== Ict1 – Mitochondrial ribosomal protein L58, Rattus norvegicus ==

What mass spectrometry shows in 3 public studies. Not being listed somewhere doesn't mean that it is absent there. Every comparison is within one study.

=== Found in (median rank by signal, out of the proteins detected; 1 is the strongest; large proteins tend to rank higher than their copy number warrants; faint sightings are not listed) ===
- R28 cells  rank 1500 of 4200 (1 study)
- cardiomyocytes  rank 2000 of 5500 (1 study)
- neurointermediate lobe of pituitary  rank 2800 of 7800 (1 study)